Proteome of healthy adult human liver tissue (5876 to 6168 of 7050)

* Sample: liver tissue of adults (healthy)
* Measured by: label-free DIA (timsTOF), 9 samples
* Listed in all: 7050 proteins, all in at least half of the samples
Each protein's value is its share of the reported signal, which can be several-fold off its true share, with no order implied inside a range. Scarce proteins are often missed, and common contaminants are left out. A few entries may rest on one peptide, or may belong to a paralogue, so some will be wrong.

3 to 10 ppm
* ABHD5 [Q8WTS1]
* ACP6 [Q9NPH0]
* ACSM1 [Q08AH1]
* ACYP1 [P07311]
* ADD2 [P35612]
* ADGRL2 [A0A6I8PIV6]
* AFAP1L2 [Q8N4X5]
* AGO3 [Q9H9G7]
* AGTPBP1 [Q9UPW5]
* AIRIM [V9GYQ8]
* AKAP13 [Q12802]
* ALDH3A1 [P30838]
* ALDH3B1 [P43353]
* ALG6 [Q9Y672]
* ALOX5 [P09917]
* ALS2 [Q96Q42]
* ANKRD13A [Q8IZ07]
* ARHGAP5 [Q13017]
* ARHGEF11 [O15085]
* ARHGEF2 [Q92974]
* ARID1A [O14497]
* ARMH3 [Q5T2E6]
* ARNT [P27540]
* ASF1A [Q9Y294]
* ATG16L1 [Q676U5]
* ATG9A [Q7Z3C6]
* ATP6V1D [Q9Y5K8]
* BCR [P11274]
* BECN1 [Q14457]
* BLNK [Q8WV28]
* BTAF1 [O14981]
* C17orf75 [Q9HAS0]
* C7orf25 [Q9BPX7]
* CALCOCO2 [Q13137]
* CARD16 [Q5EG05]
* CBR3 [O75828]
* CCNT1 [O60563]
* CD180 [Q99467]
* CDC40 [O60508]
* CDCA7 [Q9BWT1]
* CDH6 [P55285]
* CDK12 [Q9NYV4]
* CDK4 [P11802]
* CENPC [Q03188]
* CEP43 [O95684]
* CHD1L [Q86WJ1]
* CHPF [Q8IZ52]
* COG5 [Q9UP83]
* COL21A1 [Q96P44]
* CORO2A [Q92828]
* CPN1 [P15169]
* CPNE2 [Q96FN4]
* CRELD1 [Q96HD1]
* CROCC [Q5TZA2]
* CRYAA [P02489]
* CSNK1D [P48730]
* CSTF1 [Q05048]
* CTCF [P49711]
* CYBRD1 [Q53TN4]
* CYP2A7 [P20853]
* DAPK1 [P53355]
* DCP1B [Q8IZD4]
* DDA1 [Q9BW61]
* DDX31 [Q9H8H2]
* DERL2 [Q9GZP9]
* DHX36 [Q9H2U1]
* DHX37 [Q8IY37]
* DIDO1 [Q9BTC0]
* DIS3 [Q9Y2L1]
* DNAJC30 [Q96LL9]
* DOCK1 [Q14185]
* DOCK7 [Q96N67]
* DUSP22 [Q9NRW4]
* ELMO2 [Q96JJ3]
* ELOA [Q14241]
* ELOVL2 [Q9NXB9]
* EPB41L3 [Q9Y2J2]
* EPPK1 [P58107]
* ERCC5 [P28715]
* EXOG [Q9Y2C4]
* FAM120C [Q9NX05]
* FAM13A [O94988]
* FAM20C [Q8IXL6]
* FBXO21 [O94952]
* FBXO44 [Q9H4M3]
* FER [P16591]
* FGL2 [Q14314]
* FHOD1 [Q9Y613]
* FKBP9 [O95302]
* FLRT3 [Q9NZU0]
* FNDC3B [Q53EP0]
* FOXJ3 [Q9UPW0]
* FPGS [Q05932]
* FRRS1 [Q6ZNA5]
* FUT11 [Q495W5]
* GALC [P54803]
* GATB [O75879]
* GBP5 [Q96PP8]
* GCGR [P47871]
* GGA2 [Q9UJY4]
* GGA3 [Q9NZ52]
* GHR [P10912]
* GIMAP8 [Q8ND71]
* GM2A [P17900]
* GPAT4 [Q86UL3]
* GPATCH1 [Q9BRR8]
* GPC4 [O75487]
* GPX7 [Q96SL4]
* GRB10 [Q13322]
* GRK6 [P43250]
* GSK3B [P49841]
* GSTM5 [P46439]
* GTF3C5 [Q9Y5Q8]
* HDAC10 [Q969S8]
* HELZ2 [Q9BYK8]
* HERPUD1 [Q15011]
* HLA-DMA [P28067]
* HMGA1 [P17096]
* HMGCR [P04035]
* HOMER2 [Q9NSB8]
* HTD2 [P86397]
* IGHV2-26 [A0A0B4J1V2]
* IL33 [O95760]
* INPP4A [Q96PE3]
* ITGA4 [P13612]
* ITIH3 [Q06033]
* ITPRID2 [P28290]
* KHDC4 [Q7Z7F0]
* KIAA1143 [Q96AT1]
* LAMA4 [Q16363]
* LAMTOR4 [Q0VGL1]
* LGALS7 [P47929]
* LMBRD2 [Q68DH5]
* LMTK3 [Q96Q04]
* LPCAT2 [Q7L5N7]
* LTV1 [Q96GA3]
* LUC7L [Q9NQ29]
* MAEA [Q7L5Y9]
* MAGED2 [Q9UNF1]
* MAP3K5 [Q99683]
* MAP7D1 [Q3KQU3]
* MAPK8 [P45983]
* MAPKAP1 [Q9BPZ7]
* MARK2 [E7ETY4]
* MB [P02144]
* MBD2 [Q9UBB5]
* MBP [P02686]
* MCM6 [Q14566]
* MCM7 [P33993]
* MCU [Q8NE86]
* MED18 [Q9BUE0]
* MED8 [Q96G25]
* MFAP2 [P55001]
* MICAL1 [Q8TDZ2]
* MICALL1 [Q8N3F8]
* MICU1 [Q9BPX6]
* MIEF1 [L0R8F8]
* MKLN1 [Q9UL63]
* MMP2 [P08253]
* MPEG1 [Q2M385]
* MRPL20 [Q9BYC9]
* MRPL52 [Q86TS9]
* MTERF3 [Q96E29]
* MTHFR [P42898]
* MYL1 [P05976]
* MYOF [Q9NZM1]
* NCF2 [P19878]
* NCOR1 [O75376]
* NELFE [P18615]
* NF1 [P21359]
* NHEJ1 [Q9H9Q4]
* NHSL1 [Q5SYE7]
* NOTCH2 [Q04721]
* NPR3 [P17342]
* NPRL2 [Q8WTW4]
* NRDE2 [Q9H7Z3]
* NRM [Q8IXM6]
* NUDCD3 [Q8IVD9]
* NXF1 [Q9UBU9]
* NXN [Q6DKJ4]
* OTUD7B [Q6GQQ9]
* PACS2 [Q86VP3]
* PAGE5 [Q96GU1]
* PAK4 [O96013]
* PANK2 [Q9BZ23]
* PCNT [O95613]
* PEG10 [Q86TG7]
* PERP [Q96FX8]
* PEX10 [O60683]
* PHC3 [Q8NDX5]
* PIGR [P01833]
* PIKFYVE [Q9Y2I7]
* PJA2 [O43164]
* PLEKHA2 [Q9HB19]
* PLTP [P55058]
* PLVAP [Q9BX97]
* PM20D2 [Q8IYS1]
* PNO1 [Q9NRX1]
* POGZ [Q7Z3K3]
* POLR1D [P0DPB6]
* POLR2A [P24928]
* POLR2D [O15514]
* POLR2H [P52434]
* POP1 [Q99575]
* PPIG [Q13427]
* PRG3 [Q9Y2Y8]
* PRKCI [P41743]
* PTP4A1 [Q93096]
* PTPRJ [Q12913]
* PWP2 [Q15269]
* PYCR2 [Q96C36]
* RAB2B [Q8WUD1]
* RAB34 [Q9BZG1]
* RABGAP1L [A0A804HKD7]
* RASSF2 [P50749]
* RBFA [Q8N0V3]
* RBM15B [Q8NDT2]
* RBM45 [Q8IUH3]
* RCL1 [Q9Y2P8]
* REEP3 [Q6NUK4]
* RIN3 [Q8TB24]
* RLIG1 [Q8N999]
* RNASEH2C [Q8TDP1]
* ROBO1 [Q9Y6N7]
* RPS6KA1 [Q15418]
* RPUSD3 [Q6P087]
* RTN1 [Q16799]
* SAA1 [P0DJI8]
* SASH3 [O75995]
* SFSWAP [Q12872]
* SH3BP5L [Q7L8J4]
* SH3PXD2A [Q5TCZ1]
* SH3PXD2B [A1X283]
* SIN3A [Q96ST3]
* SIPA1 [Q96FS4]
* SLAIN2 [Q9P270]
* SLC12A4 [Q9UP95]
* SLC12A7 [Q9Y666]
* SLC20A2 [Q08357]
* SLC9B2 [Q86UD5]
* SLTM [Q9NWH9]
* SMARCA2 [P51531]
* SMARCC1 [Q92922]
* SMCHD1 [A6NHR9]
* SMIM14 [Q96QK8]
* SPTLC3 [Q9NUV7]
* SRPK1 [Q96SB4]
* ST7 [Q9NRC1]
* STX11 [O75558]
* STX2 [P32856]
* SYNJ2 [O15056]
* SYNM [O15061]
* TACC2 [O95359]
* TCEAL4 [Q96EI5]
* TCF25 [Q9BQ70]
* TERF2 [Q15554]
* TMEM147 [Q9BVK8]
* TMEM176A [Q96HP8]
* TMOD2 [Q9NZR1]
* TMUB2 [Q71RG4]
* TNFAIP8 [O95379]
* TNPO2 [O14787]
* TOE1 [Q96GM8]
* TPCN1 [Q9ULQ1]
* TPST1 [O60507]
* TPST2 [O60704]
* TRAF2 [Q12933]
* TRAPPC11 [Q7Z392]
* TRAPPC13 [A5PLN9]
* TRPC4AP [Q8TEL6]
* TSPAN14 [Q8NG11]
* TUBG1 [P23258]
* TUT7 [Q5VYS8]
* UAP1L1 [Q3KQV9]
* UBAC2 [Q8NBM4]
* UBE4B [O95155]
* UBR3 [Q6ZT12]
* UNC13B [O14795]
* UTP18 [Q9Y5J1]
* UVRAG [Q9P2Y5]
* VMA12 [Q8N511]
* VPS41 [P49754]
* WASHC4 [Q2M389]
* WBP4 [O75554]
* WDR45 [Q9Y484]
* WDR70 [Q9NW82]
* WTAP [Q15007]
* YRDC [Q86U90]
* YTHDF1 [Q9BYJ9]
* ZFPL1 [O95159]
* ZHX3 [Q9H4I2]
* ZNF512B [Q96KM6]
* ZSWIM8 [A7E2V4]